**DG 28:2**

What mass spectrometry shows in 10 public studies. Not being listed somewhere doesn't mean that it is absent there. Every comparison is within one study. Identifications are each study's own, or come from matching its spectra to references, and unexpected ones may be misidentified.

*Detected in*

  blood plasma (Rattus norvegicus)  2 studies
  eggs (Aedes albopictus)  1 study
  blood plasma (Homo sapiens)  1 study
  blood serum (Homo sapiens)  1 study
  subcutaneous adipose tissue (Homo sapiens)  1 study
  kidney (Mus musculus)  1 study
  inguinal adipose tissue (Mus musculus)  1 study
  perigonadal adipose tissue (Mus musculus)  1 study
  distal colon (Rattus norvegicus)  1 study
  colon (Rattus norvegicus)  1 study
  intestinal neoplasm (Rattus norvegicus)  1 study

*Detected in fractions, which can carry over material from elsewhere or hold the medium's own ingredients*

  corpus luteum, lipid droplets (Bos taurus)  1 study